== Plectin (I79_015376), Cricetulus griseus ==

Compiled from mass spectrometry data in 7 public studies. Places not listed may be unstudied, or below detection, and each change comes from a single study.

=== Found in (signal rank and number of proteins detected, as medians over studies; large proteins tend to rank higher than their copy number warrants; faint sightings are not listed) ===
  CHO-K1GS cells	no. 4 of 4700 (1 study)
  CHO-K1 cells	no. 230 of 3000 (5 studies, 14 to 280)

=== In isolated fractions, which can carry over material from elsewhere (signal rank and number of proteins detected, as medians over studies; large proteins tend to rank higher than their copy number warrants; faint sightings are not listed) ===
  CHO cells, subcellular fractions pooled	no. 53 of 4600 (1 study)
  CHO cells, culture medium	no. 180 of 1400 (1 study)

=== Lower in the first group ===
  day 7 vs day 3 of fed-batch cultivation — CHO-K1 cells from 2 L bioreactor fed-batch cultivations — 1.8x (n=3)